# Mus musculus Naf1, H/ACA ribonucleoprotein complex non-core subunit NAF1 [Q3UMQ8]

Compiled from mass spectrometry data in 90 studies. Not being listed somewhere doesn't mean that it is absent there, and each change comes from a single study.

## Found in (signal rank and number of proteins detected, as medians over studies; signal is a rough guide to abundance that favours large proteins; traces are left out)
  CGR8 cells: #2100 of 6000 (1 study)
  embryonic stem cells: #2200 of 5000 (21 studies, middle half 1600 to 3000)
  pluripotent stem cells: #2600 of 7000 (1 study)
  MH22a cells: #2500 of 6300 (1 study)
  small cell lung cancer cells: #2400 of 5700 (1 study)
  mammary tumor cells: #1700 of 2700 (1 study)
  CD8+ T cells: #2700 of 6900 (4 studies, 2600 to 4200)
  neural stem cells: #2600 of 6000 (2 studies, 1700 to 3500)
  embryo: #2600 of 5700 (1 study)
  colon epithelial cells: #2400 of 4700 (1 study)
  NIH-3T3 cells: #2700 of 5700 (1 study)
  BV-2 cells: #2900 of 6200 (3 studies, 2100 to 4700)
  preCFU-E bone marrow progenitors: #2400 of 4400 (1 study)
  immortalized bone marrow-derived macrophages: #2800 of 5700 (2 studies, 1700 to 3900)
  E0771 cells: #3000 of 6000 (1 study)
  primary myoblasts: #3100 of 6000 (1 study)
  morula: #2300 of 3300 (1 study)
  fetal liver HSPCs: #2500 of 3800 (1 study)
  embryonic fibroblasts: #3400 of 6900 (8 studies, middle half 3000 to 4100)
  blood progenitor cells: #3800 of 8300 (1 study)
  immortalized macrophages: #2900 of 4900 (1 study)
  gastruloids: #3100 of 5000 (1 study)
  Th2 cells: #3800 of 7200 (1 study)
  Pfa1 cells: #2800 of 4100 (1 study)
  cytotoxic T cells: #3600 of 6600 (1 study)
  fibroblasts: #3200 of 4800 (1 study)
  iKras PDAC cells: #3300 of 5100 (1 study)
  LM3 cells: #3500 of 5800 (1 study)
  head: #3500 of 5800 (1 study)
  IMG microglial cells: #4200 of 7700 (2 studies, 3900 to 4400)
  lung adenocarcinoma cells: #3600 of 5500 (1 study)
  B cells: #4400 of 7500 (1 study)
  spermatocytes: #4200 of 7000 (1 study)
  Ba/F3 cells: #3800 of 5700 (1 study)
  ML-1 cells: #4600 of 7100 (1 study)
  Neuro-2a cells: #4700 of 7200 (2 studies, 4600 to 4700)
  B16-F10 cells: #4800 of 7400 (1 study)
  mast cells: #4600 of 6600 (1 study)
  activated B cells: #5100 of 7800 (2 studies, 4400 to 5800)
  anterior presomitic mesoderm: #5100 of 7500 (1 study)
  T cells: #5100 of 7400 (1 study)
  spermatogonia: #5100 of 7300 (1 study)
  Hepa 1-6 cells: #5300 of 7800 (1 study)
  MIN6 cells: #5700 of 8300 (1 study)
  hepatoma cells: #6000 of 8600 (1 study)

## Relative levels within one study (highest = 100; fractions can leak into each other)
  fractions of neural stem cells: cytosol 100, whole 68, nucleus 23

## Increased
  LPS + IL-4 stimulation vs naive, in primary B cells from mouse lymph nodes, activated in culture: quantified only in LPS + IL-4 (n=3)
  LPS and IL-4 (24 h) vs naive, in CD19+ B cells sorted from lymph nodes of adult C57BL/6 mice: 6.7x (n=3)
  anti-CD40 (40 h) vs naive, in B cells purified from lymph nodes of adult C57BL/6 mice: 3.7x (n=3)
  anti-CD40 + IL-4 (40 h) vs naive, in B cells purified from lymph nodes of adult C57BL/6 mice: 11x (n=3)
  anti-IgM (40 h) vs naive, in B cells purified from lymph nodes of adult C57BL/6 mice: 5.9x (n=3)
  anti-IgM + anti-CD40 (40 h) vs naive, in B cells purified from lymph nodes of adult C57BL/6 mice: 8.5x (n=3); this study has 2 more such comparisons
  CD3/CD28 stimulation for 48 h vs not stimulated, Foxk1 knockout, in CD8+ T cells from wild-type mice: 5x (n=4)
  48 h of epiblast-like cell induction vs untreated, in mouse embryonic stem cells (E14TG2a) differentiated towards epiblast-like cells: 2x (n=4)
  epiblast-like stem cells (72 h) vs 2iL ground state, in mouse E14Tg2a embryonic stem cells: 2x (n=3)
  epiblast-like cells (48 h differentiation) vs naive embryonic stem cells, both wild type, in epiblast-like cells differentiated for 48 h from mouse J1 embryonic stem cells vs naive mouse J1 embryonic stem cells cultured in 2i/LIF: 2.2x (n=3)
  48 h vs 0 h, in mouse embryonic stem cell-derived gastruloids: 1.5x (n=3)
  low arginine vs normal arginine medium, both with GCN2iB, in mouse MBEC4 brain microvascular endothelial cells: 1.7x (n=3)
  10% vs 1% fetal calf serum (48 h), in mouse NIH 3T3 fibroblasts: 3.5x (n=3)

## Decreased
  Myc knockout vs control, in splenic follicular B cells from mice, sorted and activated in culture with anti-IgM and IL-4 for 24 h: 2.2x (n=3)
  TLR9 ligand added vs none, in wild-type B cells stimulated with anti-IgM and anti-CD40, in splenic CD23+ B cells from mice, purified and stimulated in vitro: 1.4x (n=4)
  TLR9 ligand added vs none, in Rock1 knockout B cells stimulated with anti-IgM and anti-CD40, in splenic CD23+ B cells from mice, purified and stimulated in vitro: 1.3x (n=4)
  Compound 27 Elovl1 inhibitor (7 days) vs vehicle, in membrane fraction of bone marrow cells from INR leukemic mice co-cultured with bone marrow endothelial cells: 2.6x (n=3)
  24 h starvation vs untreated, in cultured Kras-driven mouse cancer cells (PMXS vector control line): 1.3x (n=3)
  CYLD-deficient vs wild-type, day 3 of reprogramming, in mouse embryonic fibroblasts and early iPSC colonies during reprogramming with Yamanaka factors: 2x (n=3)
  CYLD-deficient vs wild-type, day 4 of reprogramming, in mouse embryonic fibroblasts and early iPSC colonies during reprogramming with Yamanaka factors: 1.9x (n=3)
  2i + LIF medium vs serum + LIF medium, in chromatin purified by SPACE from 46C mouse embryonic stem cells: 1.5x (n=2)
  50 nM rapamycin (40 h) vs DMSO in Elp3 knockout cells, in mouse EPP2 pancreatic cancer cells with doxycycline-induced Cas9: 1.5x (n=5)
  6-AN/Cys@ZIF-8 (24 h) vs untreated, in mouse Hepa1-6 hepatoma cells: 1.5x (n=4)
  Pam3CSK4 priming then transfected Kdo2-lipid A vs untreated, in immortalized bone-marrow-derived macrophages from mice: 2.4x (n=3)
  LPS (6 h) vs untreated, in immortalized mouse macrophages (wild type): 2.7x (n=3)
  LPS (24 h) vs untreated, in immortalized mouse macrophages (wild type): 2.4x (n=3)
  LPS (6 h) vs untreated, in MARCKS knockout cells, in immortalized mouse macrophages with CRISPR MARCKS knockout: 2.8x (n=3)
  LPS (24 h) vs untreated, in MARCKS knockout cells, in immortalized mouse macrophages with CRISPR MARCKS knockout: 2.5x (n=3)
  tirapazamine-resistant subline (kept in 5 µM tirapazamine) vs parental line, in mouse MH22a hepatoma cells: 1.3x (n=3)
  early diplotene vs late pachytene spermatocytes, in sorted male germ cells from mouse testis: 1.8x (n=3)
  4 weeks vs 1 week of age, in spleen of C57BL/6J mice: 2x (n=10)
  8 weeks vs 4 weeks of age, in spleen of C57BL/6J mice: 1.8x (n=10)

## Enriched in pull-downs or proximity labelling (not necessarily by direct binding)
  mTurbo-RBM7 (10 min biotin) vs untagged cells (10 min biotin), in streptavidin pull-downs from mouse embryonic stem cells: quantified only in RBM7 10 min (n=3)

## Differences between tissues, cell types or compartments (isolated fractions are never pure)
  nucleus vs whole cell input, in mouse neural stem cells: 2.9x lower (n=4)
  nucleus vs cytosol, in mouse neural stem cells: 4.3x lower (n=4)
  preCFU-E vs preMegE, both wild type, in Mus musculus: 1.7x higher (n=3)

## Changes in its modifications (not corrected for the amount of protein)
  S308 phosphorylation (Q3UMQ8): TNF vs untreated, both insulin-stimulated, in mouse 3T3-L1 adipocytes differentiated in culture: 1.9x higher (n=4)
  S308 phosphorylation (Q3UMQ8): TNF vs untreated, both unstimulated, in mouse 3T3-L1 adipocytes differentiated in culture: 1.6x higher (n=4)
  S308 phosphorylation (Q3UMQ8): quizartinib (24 h) vs untreated, in mouse Ba/F3 cells expressing FLT3-ITD with the insertion in the juxtamembrane domain: 1.5x lower (n=4)